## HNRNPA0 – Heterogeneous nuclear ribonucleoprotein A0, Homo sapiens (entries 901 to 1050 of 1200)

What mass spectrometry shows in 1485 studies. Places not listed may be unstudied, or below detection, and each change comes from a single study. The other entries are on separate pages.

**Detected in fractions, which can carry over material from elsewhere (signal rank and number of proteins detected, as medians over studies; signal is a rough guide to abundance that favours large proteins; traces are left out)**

HEK293T cells, FUS droplets | rank 280 of 2400 (1 study)
brain microvascular endothelial cells, culture medium | rank 240 of 1700 (1 study)
Huh7 cells, nucleus | rank 380 of 4200 (1 study)
iPSC-derived motor neurons, synaptosomes | rank 340 of 3300 (1 study)
cancer-associated myofibroblasts, culture medium | rank 190 of 1000 (1 study)
engineered vascular tissue, ECM-enriched extract (guanidine) | rank 540 of 7800 (1 study)
BEL-1 cells, cell surface | rank 300 of 2300 (1 study)
HUVEC, culture medium | rank 350 of 3100 (1 study)
HEK293T cells, polyG inclusions | rank 140 of 520 (1 study)
fibroblasts, nucleus | rank 530 of 6600 (1 study)
foreskin fibroblasts, nucleus | rank 440 of 4500 (1 study)
AMO-1 cells, cell surface | rank 340 of 2600 (3 studies, 260 to 450)
glioblastoma cells, mitochondria-associated membranes | rank 580 of 7500 (1 study)
KOPN-8 cells, cell surface | rank 310 of 2100 (1 study)
RS4;11 cells, cell surface | rank 350 of 2600 (1 study)
MIA PaCa-2 cells, culture medium | rank 350 of 2500 (1 study)
BJ fibroblasts, protein aggregates | rank 270 of 1500 (1 study)
WI-26 fibroblasts, culture medium | rank 310 of 2000 (1 study)
HEK293F cells, sucrose cushion pellet | rank 310 of 2000 (1 study)
MDS-L cells, nucleus | rank 350 of 2400 (1 study)
NCCIT cells, membranes | rank 420 of 3400 (1 study)
BV-173 cells, cell surface | rank 360 of 2500 (1 study)
breast cancer bone metastatic cells, Dact1 condensates | rank 240 of 1100 (1 study)
pancreatic cancer cell lines, nucleus | rank 400 of 2800 (1 study)
1411H cells, culture medium | rank 250 of 990 (1 study)
iPSC-derived cardiac fibroblast matrix, decellularized extracellular matrix | rank 600 of 5700 (1 study)
H69AR cells, membranes | rank 230 of 830 (1 study)
MEG-01 cells, secretome | rank 390 of 2300 (1 study)
lung, soluble fraction | rank 390 of 2300 (1 study)
virions (Zaire ebolavirus with Homo sapiens) | rank 470 of 3300 (1 study)
HL-60 cells, nucleus | rank 330 of 1600 (2 studies, 280 to 380)
neutrophils, cytosol | rank 320 of 1500 (1 study)
kidney tubulointerstitium, extracellular matrix-enriched fraction | rank 330 of 1500 (1 study)
coronary artery endothelial cells, nucleus | rank 290 of 1200 (1 study)
pancreatic cancer stem cells, culture medium | rank 330 of 1400 (1 study)
pancreatic cancer cells, culture medium | rank 330 of 1300 (1 study)
iPSC-derived cortical neurons, insoluble fraction | rank 510 of 3200 (1 study)
aorta, whole extract | rank 410 of 2000 (1 study)
K562 cells, NP-40-soluble fraction | rank 680 of 5400 (1 study)
hippocampus, RIPA buffer extract | rank 600 of 4200 (1 study)
RPMI 8226 cells, cell surface | rank 500 of 2900 (2 studies, 470 to 540)
THP-1 cells, culture medium | rank 420 of 2000 (1 study)
OMM2.5 cells, extracellular vesicles | rank 380 of 1600 (1 study)
U2OS cells, mitochondria-enriched membranes | rank 590 of 3900 (1 study)
16HBE14o- cells, microvesicles | rank 590 of 3800 (1 study)
C-33 A cells, cytoplasm | rank 460 of 2300 (1 study)
SH-SY5Y cells, plasma membrane | rank 670 of 4600 (1 study)
ARH-77 cells, cell surface | rank 500 of 2500 (1 study)
umbilical vein endothelial cells, mitochondria | rank 540 of 2900 (1 study)
KM12L4a cells, culture medium | rank 530 of 2700 (1 study)
MM.1S cells, cell surface | rank 550 of 2900 (1 study)
SUP-B15 cells, cell surface | rank 500 of 2300 (1 study)
MDA-MB-231 cells, extracellular vesicles | rank 470 of 2000 (1 study)
HCT116 cells, cytoplasm | rank 610 of 3200 (1 study)
umbilical vein endothelial cells, mitochondria (Homo sapiens with Acinetobacter baumannii) | rank 540 of 2600 (1 study)
induced pluripotent stem cells, mitochondria-enriched membranes | rank 620 of 3300 (1 study)
foreskin fibroblasts, cytoplasm | rank 830 of 5900 (1 study)
TOM-1 cells, cell surface | rank 520 of 2300 (1 study)
SK-N-BE(2)-C cells, plasma membrane | rank 760 of 4900 (1 study)
hippocampus, lysis buffer extract | rank 730 of 4300 (1 study)
L363 cells, cell surface | rank 610 of 3000 (1 study)
JEG-3 cells, extracellular vesicles | rank 450 of 1600 (1 study)
KG-1a cells, SMA-resistant membranes | rank 580 of 2700 (1 study)
REH cells, cell surface | rank 550 of 2300 (1 study)
brain, sarkosyl-insoluble fraction | rank 570 of 2500 (1 study)
colorectal cancer cell lines, culture medium | rank 730 of 4100 (1 study)
HCT116 cells, membranes | rank 710 of 3800 (1 study)
IMR-90 cells, soluble fraction | rank 970 of 7100 (1 study)
EBV B lymphoblastoid cells, cell surface | rank 620 of 2700 (1 study)
LAPC-4 cells, extracellular vesicles | rank 900 of 5600 (1 study)
pancreatic cancer cell lines, cell surface | rank 750 of 3600 (1 study)
HAP1 cells, mitochondria | rank 670 of 2700 (1 study)
IMR-5 cells, plasma membrane | rank 860 of 4500 (1 study)
HEK293 cells, mitochondria | rank 1100 of 6900 (3 studies, 680 to 1400)
RKO cells, culture medium | rank 630 of 2200 (1 study)
COLO 205 cells, extracellular vesicles | rank 620 of 2100 (1 study)
SEM cells, cell surface | rank 660 of 2400 (1 study)
HCT116 cells, mitochondria | rank 720 of 2700 (1 study)
HBEC34-KT cells, culture medium | rank 980 of 5000 (1 study)
Kelly cells, plasma membrane | rank 810 of 3400 (1 study)
pancreatic cancer cell lines, culture medium | rank 910 of 4100 (1 study)
spinal cord, synaptoneurosomes | rank 1100 of 5500 (1 study)
fetal cortex cerebroids, insoluble extracellular matrix fraction | rank 720 of 2500 (1 study)
neuroblastoma xenograft, plasma membrane | rank 940 of 4300 (1 study)
liver, low-speed pellet | rank 870 of 3600 (1 study)
lung cancer cell lines, culture medium | rank 970 of 4100 (1 study)
SW480 cells, culture medium | rank 1100 of 5100 (1 study)
HEK293F cells, cytoplasm | rank 1200 of 5700 (1 study)
NBL-S cells, plasma membrane | rank 1100 of 4800 (1 study)
U2OS cells, mitochondrial membranes | rank 1000 of 3600 (1 study)
engineered vascular tissue, soluble extract | rank 1500 of 8100 (1 study)
SK-N-AS cells, plasma membrane | rank 1200 of 4400 (1 study)
K562 cells, lysosomes | rank 1100 of 3700 (1 study)
angular gyrus, sarkosyl-insoluble fraction | rank 1600 of 7500 (1 study)
LS1034 cells, culture medium | rank 1500 of 5700 (1 study)
NB-EBC1 cells, plasma membrane | rank 1400 of 5000 (1 study)
A549 cells, early endosomes (Homo sapiens with Influenza A virus) | rank 1800 of 7400 (1 study)

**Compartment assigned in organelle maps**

nucleus | U2OS cells, NCI-H1975 cells, NCI-H2009 cells, NCI-H727 cells, Flp-In 293 cells, MRC-5 cells, liver, HEK293 cells, SGBS adipocytes, SGBS preadipocytes, THP-1 cells, iNeurons, HCT116 cells, CFBE41o- cells

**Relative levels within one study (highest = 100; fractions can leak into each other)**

bone cancer cell lines 100, endometrium cancer cell lines 90, prostate cancer cell lines 84, haematopoietic and lymphoid cancer cell lines 83, down to pleura cancer cell lines 35
embryoid bodies 100, induced pluripotent stem cells 69, foreskin fibroblasts 35
induced pluripotent stem cells 100, HT-29 cells 64, RKO cells 55
embryoid bodies 100, embryonic stem cells 91, foreskin fibroblasts 46
KOPN-8 cells cell surface 100, BEL-1 cells cell surface 97, RS4;11 cells cell surface 94, TOM-1 cells cell surface 60, down to SEM cells cell surface 39
RS4;11 cells 100, Kasumi-1 cells 94, SD-1 cells 86, OCI-AML3 cells 81, down to SET-2 cells 36
COR-L24 cells 100, SU.86.86 cells 70, KYSE-270 cells 59, TT cells 39
embryonic stem cells 100, 2102Ep cells 95, foreskin fibroblasts 28
induced pluripotent stem cells 100, iPSC-derived endothelial cells 38, HUVEC 23
fractions of trophectoderm stem cells: whole 100, nanovesicles 33
vertebra 100, pelvis 73, skull 44
stromal vascular fraction 100, white adipose tissue 88, adipocytes 28
colorectal cancer cell lines culture medium 100, pancreatic cancer cell lines culture medium 81, lung cancer cell lines culture medium 76, cancer-associated fibroblasts culture medium 55
Panc 10.05 cells 100, HPAC cells 90, SW1990 cells 88, MIA PaCa-2 cells 63, down to AsPC-1 cells 42
NCI-H23 cells culture medium 100, NCI-H1437 cells culture medium 80, NCI-H1975 cells culture medium 39
GIN28 cells 100, GIN8 cells 94, astrocytes 70, GIN31 cells 44
PANC-1 and stellate cell co-culture 100, PANC-1 cells 84, pancreatic stellate cells 20
OVSAHO cells 100, IGROV1 cells 97, KURAMOCHI cells 75, A2780 cells 74, down to CaOV3 cells 45
fractions of neural stem cells: nucleus 100, cytosol 32, whole 28
fractions of HEK293T cells: microsomes 100, whole 50, REEP5-positive ER membrane vesicles 36
fractions of HEK293T cells: microsomes 100, whole 52, SEC61b-positive ER membrane vesicles 27
fractions of aorta: heparin cation exchange peak 100, whole extract 31, anion exchange late peak 6
fractions of MDA-MB-231 cells: small extracellular vesicles 100, blebbisomes 33, large extracellular vesicles 27, motile vesicles 23

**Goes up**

extracellular vesicles released by primary human brain microvascular endothelial cells grown in culture | 50 µM morphine (24 h) vs untreated | 2.5-fold (n=3)
human cerebral organoids derived from stem cells | day 25 vs day 0 of differentiation | 1.8-fold (n=4)
human CHLA-10 Ewing sarcoma cells with doxycycline-inducible EWSR1-FLI1 shRNA | doxycycline-induced EWSR1-FLI1 knockdown vs untreated | 1.8-fold (n=3)
colon tissue from colorectal cancer patients | colorectal cancer tumor vs adjacent normal tissue | 1.8-fold (n=45)
colorectal adenocarcinoma tissue of colorectal cancer patients vs colonic mucosa of colorectal cancer patients | colorectal adenocarcinoma vs matched benign colonic mucosa | 1.7-fold (n=15)
human cultured cells | cysteine vs untreated | 1.7-fold (n=3)
embryoid bodies differentiated from human hi12 iPSCs vs human hi12 induced pluripotent stem cells | embryoid bodies vs iPSCs | 1.4-fold (n=3)
crude chromatin fraction of human HEK293 cells | heat shock vs control | 2.2-fold (n=3)
crude chromatin fraction of human HEK293 cells | heat shock followed by recovery vs control | 1.9-fold (n=3)
human HEK293 cells | MRPS31 knockout vs wild type | 1.5-fold (n=4)
mitochondria isolated from human HEK293 cells | GTPBP8 knockout vs wild type | 2.1-fold (n=3)
secreted proteins in serum-free conditioned medium of human HS-5 bone marrow stromal cells | LYN knockout vs wild type | quantified only in LYN KO (n=3)
polysomes isolated from human Huh7 cells | poliovirus (4 h) vs mock | 2.2-fold (n=3)
H9 human embryonic stem cells differentiating into induced neurons by NGN2 induction | day 6 vs day 0 of neuronal differentiation | 1.3-fold (n=2)
H9 human embryonic stem cells differentiating into induced neurons by NGN2 induction | day 8 vs day 0 of neuronal differentiation | 1.7-fold (n=2)
H9 human embryonic stem cells differentiating into induced neurons by NGN2 induction | day 10 vs day 0 of neuronal differentiation | 1.7-fold (n=2)
H9 human embryonic stem cells differentiating into induced neurons by NGN2 induction | day 12 vs day 0 of neuronal differentiation | 1.6-fold (n=2)
human induced pluripotent stem cells 201B7 vs human dermal fibroblasts HDF1388 in culture | iPSC 201B7 vs parental dermal fibroblasts | 2.2-fold (n=3)
small extracellular vesicles from the supernatant of human iPSC-derived astrocytes | JC polyomavirus infection (day 14) vs mock infection | 6.6-fold (n=4)
small extracellular vesicles from the supernatant of human iPSC-derived astrocytes | JC polyomavirus infection (day 21) vs mock infection | 5.6-fold (n=4)
small extracellular vesicles from the supernatant of human iPSC-derived astrocytes | JC polyomavirus infection (day 28) vs mock infection | quantified only in JCPyV D28 (n=4)
human KOLF2.1J iPSCs differentiated into neurons in culture | day 3 of neuronal differentiation vs undifferentiated iPSCs | 1.5-fold (n=5)
human KOLF2.1J iPSCs differentiated into neurons in culture | day 7 of neuronal differentiation vs undifferentiated iPSCs | 7.5-fold (n=5)
human KOLF2.1J iPSCs differentiated into neurons in culture | day 10 of neuronal differentiation vs undifferentiated iPSCs | 5.5-fold (n=5)
human KOLF2.1J iPSCs differentiated into neurons in culture | day 14 of neuronal differentiation vs undifferentiated iPSCs | 6-fold (n=5); this study has 2 more such comparisons
human NGN3-inducible iPSC-derived neurons (NGN3m line) differentiated in culture | day 5 vs day 0 of doxycycline-induced NGN3 differentiation | 2.8-fold (n=3)
human NGN3-inducible iPSC-derived neurons (NGN3m line) differentiated in culture | day 5 vs day 3 of doxycycline-induced NGN3 differentiation | 1.9-fold (n=3)
human Ff-I01 iPSCs differentiated into hepatocyte-like cells in 2D culture | day 7 of differentiation vs day 0 iPSCs | 1.5-fold (n=3)
liver tissue from patients with hepatocellular carcinoma | hepatocellular carcinoma tumor vs adjacent non-tumor tissue | 2.2-fold (n=124)